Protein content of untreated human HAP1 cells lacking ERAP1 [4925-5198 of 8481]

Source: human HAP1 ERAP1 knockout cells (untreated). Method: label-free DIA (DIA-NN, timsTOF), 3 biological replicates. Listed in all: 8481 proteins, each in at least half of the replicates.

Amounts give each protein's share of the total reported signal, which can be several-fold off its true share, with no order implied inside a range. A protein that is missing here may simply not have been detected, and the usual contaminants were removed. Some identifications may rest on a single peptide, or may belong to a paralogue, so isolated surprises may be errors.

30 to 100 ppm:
ABHD17B, Alpha/beta hydrolase domain-containing protein 17B
ABR, Active breakpoint cluster region-related protein
ACSF2, Medium-chain acyl-CoA ligase ACSF2, mitochondrial
ADAM9, Disintegrin and metalloproteinase domain-containing protein 9
AKAP10, A-kinase anchor protein 10, mitochondrial
ALG12, Dol-P-Man:Man(7)GlcNAc(2)-PP-Dol alpha-1,6-mannosyltransferase
ALG6, Dolichyl pyrophosphate Man9GlcNAc2 alpha-1,3-glucosyltransferase
ANAPC16, Anaphase-promoting complex subunit 16
ANKRD16, Ankyrin repeat domain-containing protein 16
ANKRD46, Ankyrin repeat domain-containing protein 46
ANKRD52, Serine/threonine-protein phosphatase 6 regulatory ankyrin repeat subunit C
ANPEP, Aminopeptidase N
APLP2, Amyloid beta precursor like protein 2
ARG2, Arginase-2, mitochondrial
ARHGAP21, Rho GTPase-activating protein 21
ARL6IP6, ADP-ribosylation factor-like protein 6-interacting protein 6
ARMH3, Armadillo-like helical domain-containing protein 3
ATM, Serine-protein kinase ATM
ATP9A, Probable phospholipid-transporting ATPase IIA
BAIAP2, BAR/IMD domain-containing adapter protein 2
BICRA, BRD4-interacting chromatin-remodeling complex-associated protein
CASP2, Caspase-2
CCDC61, Centrosomal protein CCDC61
CCDC71, Coiled-coil domain-containing protein 71
CCNDBP1, Cyclin-D1-binding protein 1
CD46, Membrane cofactor protein
CD81, CD81 antigen
CDC7, Cell division cycle 7-related protein kinase
CDK17, Cyclin-dependent kinase 17
CDKN2D, Cyclin-dependent kinase 4 inhibitor D
CFAP58, Cilia- and flagella-associated protein 58
CHCHD1, Small ribosomal subunit protein mS37
CIAO3, Cytosolic iron-sulfur assembly component 3
CKM, Creatine kinase M-type
CLASRP, CLK4-associating serine/arginine rich protein
CLTCL1, Clathrin heavy chain 2
CNOT10, CCR4-NOT transcription complex subunit 10
CNOT6, CCR4-NOT transcription complex subunit 6
CNOT9, CCR4-NOT transcription complex subunit 9
COG3, Conserved oligomeric Golgi complex subunit 3
CORO2A, Coronin-2A
CRACD, Capping protein-inhibiting regulator of actin dynamics
CREB1, Cyclic AMP-responsive element-binding protein 1
CRYL1, Lambda-crystallin homolog
CSNK1G1, Casein kinase I isoform gamma-1
CTDNEP1, CTD nuclear envelope phosphatase 1
CTIF, CBP80/20-dependent translation initiation factor
CTNNAL1, Alpha-catulin
CTSA, Lysosomal protective protein
CTSF, Cathepsin F
DAG1, Dystroglycan 1
DCAF11, DDB1- and CUL4-associated factor 11
DDRGK1, DDRGK domain-containing protein 1
DHX32, Putative pre-mRNA-splicing factor ATP-dependent RNA helicase DHX32
DIP2A, Disco-interacting protein 2 homolog A
DMAC2, Distal membrane-arm assembly complex protein 2
DMXL1, DmX-like protein 1
DNAJB6, DnaJ homolog subfamily B member 6
DNMBP, Dynamin-binding protein
DONSON, Protein downstream neighbor of Son
DPH1, 2-(3-amino-3-carboxypropyl)histidine synthase subunit 1
DUS1L, tRNA-dihydrouridine(16/17) synthase [NAD(P)(+)]-like
DVL3, Segment polarity protein dishevelled homolog DVL-3
DYNC2H1, Cytoplasmic dynein 2 heavy chain 1
ECE1, Endothelin-converting enzyme 1
EHBP1L1, EH domain-binding protein 1-like protein 1
EIF4ENIF1, Eukaryotic translation initiation factor 4E transporter
EP400P1, Putative EP400-like protein
EPHB4, Ephrin type-B receptor 4
ESPL1, Separin
ESRRA, Steroid hormone receptor ERR1
FAM117B, Protein FAM117B
FAM169A, Soluble lamin-associated protein of 75 kDa
FAM83H, Protein FAM83H
FAM8A1, Protein FAM8A1
FANCL, E3 ubiquitin-protein ligase FANCL
FBRS, Probable fibrosin-1
FBXO3, F-box only protein 3
FBXO38, F-box only protein 38
FXN, Frataxin, mitochondrial
FYCO1, FYVE and coiled-coil domain-containing protein 1
GCHFR, GTP cyclohydrolase 1 feedback regulatory protein
GIT2, ARF GTPase-activating protein GIT2
GPAT4, Glycerol-3-phosphate acyltransferase 4
GPATCH11, G patch domain-containing protein 11
GPRASP2, G-protein coupled receptor-associated sorting protein 2
GSKIP, GSK3B-interacting protein
GSTZ1, Maleylacetoacetate isomerase
GTPBP10, GTP-binding protein 10
GXYLT1, Glucoside xylosyltransferase 1
HIF1AN, Hypoxia-inducible factor 1-alpha inhibitor
HINT3, Adenosine 5'-monophosphoramidase HINT3
HOXA13, Homeobox protein Hox-A13
HYCC1, Hyccin
IFT74, Intraflagellar transport protein 74 homolog
IMPA2, Inositol monophosphatase 2
ING3, Inhibitor of growth protein 3
ING5, Inhibitor of growth protein 5
INO80C, INO80 complex subunit C
INO80E, INO80 complex subunit E
IQSEC1, IQ motif and SEC7 domain-containing protein 1
JAGN1, Protein jagunal homolog 1
KANK1, KN motif and ankyrin repeat domain-containing protein 1
KBTBD2, Kelch repeat and BTB domain-containing protein 2
KCTD9, BTB/POZ domain-containing protein KCTD9
KDM4B, Lysine-specific demethylase 4B
LAMA5, Laminin subunit alpha-5
LENG1, Leukocyte receptor cluster member 1
LIN9, Protein lin-9 homolog
LRRC42, Leucine-rich repeat-containing protein 42
LRRC8A, Volume-regulated anion channel subunit LRRC8A
LRRFIP2, Leucine-rich repeat flightless-interacting protein 2
MAF1, Repressor of RNA polymerase III transcription MAF1 homolog
MANEA, Glycoprotein endo-alpha-1,2-mannosidase
MAP4K5, Mitogen-activated protein kinase kinase kinase kinase 5
MAPKAPK2, MAP kinase-activated protein kinase 2
MARCHF6, E3 ubiquitin-protein ligase MARCHF6
MARF1, Meiosis regulator and mRNA stability factor 1
MBD2, Methyl-CpG-binding domain protein 2
MBIP, MAP3K12-binding inhibitory protein 1
MECOM, Histone-lysine N-methyltransferase MECOM
MECR, Enoyl-[acyl-carrier-protein] reductase, mitochondrial
MED22, Mediator of RNA polymerase II transcription subunit 22
MED25, Mediator of RNA polymerase II transcription subunit 25
METTL14, N(6)-adenosine-methyltransferase non-catalytic subunit METTL14
METTL17, Ribosome assembly protein METTL17, mitochondrial
METTL21A, Protein N-lysine methyltransferase METTL21A
METTL2B, tRNA N(3)-cytidine methyltransferase METTL2B
MEX3A, RNA-binding protein MEX3A
MGAT1, Alpha-1,3-mannosyl-glycoprotein 2-beta-N-acetylglucosaminyltransferase
MGST3, Glutathione S-transferase 3, mitochondrial
MICALL1, MICAL-like protein 1
MITD1, MIT domain-containing protein 1
MLST8, Target of rapamycin complex subunit LST8
MOSPD2, Motile sperm domain-containing protein 2
MRPL30, Large ribosomal subunit protein uL30m
MSL3, MSL complex subunit 3
MTMR14, Phosphatidylinositol-3,5-bisphosphate 3-phosphatase MTMR14
MTMR9, Myotubularin-related protein 9
MYO19, Unconventional myosin-XIX
NAA40, N-alpha-acetyltransferase 40
NCBP2AS2, Protein NCBP2AS2
NDUFA7, NADH dehydrogenase [ubiquinone] 1 alpha subcomplex subunit 7
NDUFAF1, Complex I intermediate-associated protein 30, mitochondrial
NDUFC2, NADH dehydrogenase [ubiquinone] 1 subunit C2
NEO1, Neogenin
NFRKB, Nuclear factor related to kappa-B-binding protein
NHSL3, NHS-like protein 3
NLRX1, NLR family member X1
NOTCH2, Neurogenic locus notch homolog protein 2
NPTX1, Neuronal pentraxin-1
NUDT4, Diphosphoinositol polyphosphate phosphohydrolase 2
ORC6, Origin recognition complex subunit 6
OSBPL1A, Oxysterol-binding protein-related protein 1
OSTC, Oligosaccharyltransferase complex subunit OSTC
OXSM, 3-oxoacyl-[acyl-carrier-protein] synthase, mitochondrial
P3H4, Endoplasmic reticulum protein SC65
PABIR2, PABIR family member 2
PANX1, Pannexin-1
PARP16, Protein mono-ADP-ribosyltransferase PARP16
PDP1, [Pyruvate dehydrogenase [acetyl-transferring]]-phosphatase 1, mitochondrial
PEX1, Peroxisomal ATPase PEX1
PHF10, PHD finger protein 10
PI4K2B, Phosphatidylinositol 4-kinase type 2-beta
PIAS4, E3 SUMO-protein ligase PIAS4
PIGO, GPI ethanolamine phosphate transferase 3, catalytic subunit
PIKFYVE, 1-phosphatidylinositol 3-phosphate 5-kinase
PIP4K2A, Phosphatidylinositol 5-phosphate 4-kinase type-2 alpha
PJA1, E3 ubiquitin-protein ligase Praja-1
PJA2, E3 ubiquitin-protein ligase Praja-2
PLD6, Mitochondrial cardiolipin hydrolase
PLSCR1, Phospholipid scramblase 1
PNPLA6, Patatin-like phospholipase domain-containing protein 6
PNPLA8, Calcium-independent phospholipase A2-gamma
POT1, Protection of telomeres protein 1
POU2F1, POU domain, class 2, transcription factor 1
PPFIBP1, Liprin-beta-1
PPP1R9B, Neurabin-2
PRAMEF22, PRAME family member 22
PRKAB1, 5'-AMP-activated protein kinase subunit beta-1
PRMT7, Protein arginine N-methyltransferase 7
PRMT9, Protein arginine N-methyltransferase 9
PTPMT1, Phosphatidylglycerophosphatase and protein-tyrosine phosphatase 1
PUS3, tRNA pseudouridine(38/39) synthase
QSER1, Glutamine and serine-rich protein 1
RAB28, Ras-related protein Rab-28
RALBP1, RalA-binding protein 1
RANBP10, Ran-binding protein 10
RBM15B, Putative RNA-binding protein 15B
RBM33, RNA-binding protein 33
RBMS1, RNA-binding motif, single-stranded-interacting protein 1
RDH10, Retinol dehydrogenase 10
RHOF, Rho-related GTP-binding protein RhoF
RIOK3, Serine/threonine-protein kinase RIO3
RLIG1, RNA ligase 1
RPS6KB1, Ribosomal protein S6 kinase beta-1
SARM1, NAD(+) hydrolase SARM1
SATB2, DNA-binding protein SATB2
SCAF1, Splicing factor, arginine/serine-rich 19
SCARF2, Scavenger receptor class F member 2
SDF2, Stromal cell-derived factor 2
SELENON, Selenoprotein N
SENP1, Sentrin-specific protease 1
SFT2D3, Vesicle transport protein SFT2C
SGCE, Epsilon-sarcoglycan
SHROOM2, Protein Shroom2
SIRT6, NAD-dependent protein deacylase sirtuin-6
SKI, Ski oncogene
SLC12A9, Solute carrier family 12 member 9
SLC27A3, Long-chain fatty acid transport protein 3
SLC33A1, Acetyl-coenzyme A transporter 1
SMG5, Nonsense-mediated mRNA decay factor SMG5
SNX18, Sorting nexin-18
SNX30, Sorting nexin-30
SNX8, Sorting nexin-8
SPATA20, Spermatogenesis-associated protein 20
SPATS2L, SPATS2-like protein
SRSF4, Serine/arginine-rich splicing factor 4
SSH2, Protein phosphatase Slingshot homolog 2
STARD10, START domain-containing protein 10
STX8, Syntaxin-8
STXBP2, Syntaxin-binding protein 2
TBCEL, Tubulin-specific chaperone cofactor E-like protein
TCF12, Transcription factor 12
TCF3, Transcription factor E2-alpha
TECPR1, Tectonin beta-propeller repeat-containing protein 1
TEFM, Transcription elongation factor, mitochondrial
THEM4, Acyl-coenzyme A thioesterase THEM4
TMBIM6, Bax inhibitor 1
TMED8, Protein TMED8
TMEM181, Transmembrane protein 181
TMEM223, Transmembrane protein 223
TMEM259, Membralin
TNRC6B, Trinucleotide repeat-containing gene 6B protein
TOM1L1, TOM1-like protein 1
TOMM6, Mitochondrial import receptor subunit TOM6 homolog
TOR1A, Torsin-1A
TPBG, Trophoblast glycoprotein
TRAPPC14, Trafficking protein particle complex subunit 14
TRDMT1, tRNA (cytosine(38)-C(5))-methyltransferase
TRIM3, Tripartite motif-containing protein 3
TRPS1, Zinc finger transcription factor Trps1
TSEN54, tRNA-splicing endonuclease subunit Sen54
TSPAN13, Tetraspanin-13
TUBGCP4, Gamma-tubulin complex component 4
TXNL4B, Thioredoxin-like protein 4B
TYW3, tRNA wybutosine-synthesizing protein 3 homolog
UBE2B, Ubiquitin-conjugating enzyme E2 B
UBR3, E3 ubiquitin-protein ligase UBR3
UEVLD, Ubiquitin-conjugating enzyme E2 variant 3
UGGT2, UDP-glucose:glycoprotein glucosyltransferase 2
ULBP2, UL16-binding protein 2
UNC13B, Protein unc-13 homolog B
UQCC1, Ubiquinol-cytochrome c reductase complex assembly factor 1
USP36, Ubiquitin carboxyl-terminal hydrolase 36
UTP11, Probable U3 small nucleolar RNA-associated protein 11
VAV2, Guanine nucleotide exchange factor VAV2
WAC, WW domain-containing adapter protein with coiled-coil
WDR26, WD repeat-containing protein 26
WIPI2, WD repeat domain phosphoinositide-interacting protein 2
WRN, Bifunctional 3'-5' exonuclease/ATP-dependent helicase WRN
YIF1A, Protein YIF1A
ZC3H7A, Zinc finger CCCH domain-containing protein 7A
ZC3H8, Zinc finger CCCH domain-containing protein 8
ZFHX3, Zinc finger homeobox protein 3
ZFYVE16, Zinc finger FYVE domain-containing protein 16
ZGPAT, Zinc finger CCCH-type with G patch domain-containing protein
ZMAT2, Zinc finger matrin-type protein 2
ZNF384, Zinc finger protein 384
ZNF507, Zinc finger protein 507
ZNF813, Zinc finger protein 813
ZNF91, Zinc finger protein 91
ZNHIT2, Zinc finger HIT domain-containing protein 2
ZNHIT6, Box C/D snoRNA protein 1